Felis catus Aspartate aminotransferase (GOT1)

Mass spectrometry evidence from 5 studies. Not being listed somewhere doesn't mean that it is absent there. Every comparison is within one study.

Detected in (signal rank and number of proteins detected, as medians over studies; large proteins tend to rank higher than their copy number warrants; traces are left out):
  skeletal muscle; #89 of 2100 (1 study)
  brain; #100 of 1300 (1 study)
  renal medulla; #140 of 2400 (1 study)
  renal cortex; #150 of 2600 (1 study)
  heart; #70 of 530 (1 study)
  oocytes; #510 of 3200 (1 study)
  connective tissue; #1200 of 1800 (1 study)